**MHC class IA antigen (Chsa-A), Chlorocebus sabaeus**

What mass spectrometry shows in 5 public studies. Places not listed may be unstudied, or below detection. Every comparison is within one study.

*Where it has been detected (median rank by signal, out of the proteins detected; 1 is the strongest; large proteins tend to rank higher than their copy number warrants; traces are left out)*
- COS-7 cells: #630 of 7900 (1 study)
- Vero E6 cells (Chlorocebus sabaeus with Severe acute respiratory syndrome coronavirus 2): #820 of 4300 (3 studies, 640 to 2200)

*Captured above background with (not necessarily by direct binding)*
- GFP-Rac1 Q61L pull-down vs GFP alone, in anti-GFP pull-downs from transfected COS7 cells: 6.1× (n=3)
- GFP-Rac1 P29S/Q61L pull-down vs GFP alone, in anti-GFP pull-downs from transfected COS7 cells: 9.7× (n=3)